Arabidopsis thaliana PDIL1-5 (Protein disulfide isomerase-like 1-5) [A3KPF5]

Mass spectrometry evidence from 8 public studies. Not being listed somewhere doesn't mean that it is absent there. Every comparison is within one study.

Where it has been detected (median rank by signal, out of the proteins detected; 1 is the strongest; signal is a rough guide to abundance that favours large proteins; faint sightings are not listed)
root	#2200 of 7100 (2 studies)
cell suspension culture	#2400 of 4800 (1 study)
cultured cells	#2100 of 3500 (3 studies, 1000 to 3400)
whole plant	#4900 of 10000 (1 study)

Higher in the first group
nitrogen starvation vs control with nitrogen, in Arabidopsis thaliana Col-0 plants: 1.8× (n=4)
nitrogen starvation vs control with nitrogen, in atg7 knockout, in Arabidopsis thaliana plants: 1.6× (n=4)
nitrogen starvation vs control with nitrogen, in atg8 nine-gene mutant, in Arabidopsis thaliana plants: 1.6× (n=4)

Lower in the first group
carbon starvation vs control with carbon, in atg7 knockout, in Arabidopsis thaliana plants: 2.2× (n=4)